**Asb10 (Ankyrin repeat and SOCS box protein 10) in Mus musculus**

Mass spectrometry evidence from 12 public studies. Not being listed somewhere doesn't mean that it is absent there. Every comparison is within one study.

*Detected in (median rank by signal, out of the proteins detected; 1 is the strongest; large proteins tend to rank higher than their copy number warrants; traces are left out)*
- skeletal muscle | no. 2600 of 6200 (2 studies, 2200 to 3000)
- soleus muscle | no. 2700 of 5000 (3 studies, 2400 to 3000)
- heart | no. 3400 of 5300 (2 studies, 3000 to 3900)

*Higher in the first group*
- 4 weeks vs 1 week of age — brain of C57BL/6J mice — 5.9-fold (n=9)
- Kdm5b knockout pool vs wild type — immortalized adult-derived mouse microglial (IMG) cells — 2.1-fold (n=3)

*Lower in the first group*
- heterozygous Chchd10 mutant knock-in vs wild type — heart tissue of mice — 1.3-fold (n=4)
- Pkp2 conditional knockout vs control — right ventricle of mice — 1.5-fold (n=5)
- chronic hypoxia vs standard chow diet (normoxia) — right ventricle of adult mice — 1.8-fold (n=4)